== C4B63_2g566 (phenylalanine--tRNA ligase) in Trypanosoma cruzi [A0A2V2W2A7] ==

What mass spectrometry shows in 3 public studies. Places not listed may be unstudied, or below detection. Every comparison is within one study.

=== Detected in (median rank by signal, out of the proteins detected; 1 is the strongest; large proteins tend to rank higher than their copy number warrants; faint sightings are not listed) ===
- cultured cells [no. 230 of 3200 (1 study)]
- cultured cells (Trypanosoma cruzi with Rattus norvegicus) [no. 460 of 3100 (1 study)]
- trypomastigotes [no. 910 of 2300 (1 study)]

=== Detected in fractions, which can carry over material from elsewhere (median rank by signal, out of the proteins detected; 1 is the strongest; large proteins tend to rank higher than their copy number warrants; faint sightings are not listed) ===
- cultured cells, soluble fraction [no. 420 of 2000 (1 study)]

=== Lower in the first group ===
- amastigotes vs epimastigotes, in Trypanosoma cruzi Sylvio X10 amastigotes purified from infected H9-C2 cardiomyocyte cultures vs Trypanosoma cruzi Sylvio X10 epimastigotes from axenic culture: 1.6-fold (n=4)